Sus scrofa ASH2 like, histone lysine methyltransferase complex subunit (ASH2L)

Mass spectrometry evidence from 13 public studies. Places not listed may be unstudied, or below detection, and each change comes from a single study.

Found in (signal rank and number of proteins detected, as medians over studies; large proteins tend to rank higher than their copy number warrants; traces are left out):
pancreatic ductal organoids — no. 2800 of 8300 (1 study)
granulosa cells — no. 2000 of 3700 (2 studies, 1900 to 2000)
endometrium — no. 2300 of 5100 (1 study)
peripheral blood mononuclear cells — no. 1800 of 2800 (1 study)
ileum — no. 2000 of 3300 (1 study)
anterior pituitary cells — no. 3000 of 6400 (1 study)
duodenum — no. 2300 of 3500 (1 study)
lung — no. 3000 of 4600 (1 study)
pancreas — no. 3600 of 6500 (2 studies, 3000 to 4200)
left ventricle — no. 3300 of 5000 (1 study)
left atrium — no. 3500 of 5200 (1 study)
right ventricle — no. 3500 of 5000 (1 study)
liver — no. 3800 of 5600 (1 study)
lung — no. 4100 of 6100 (1 study)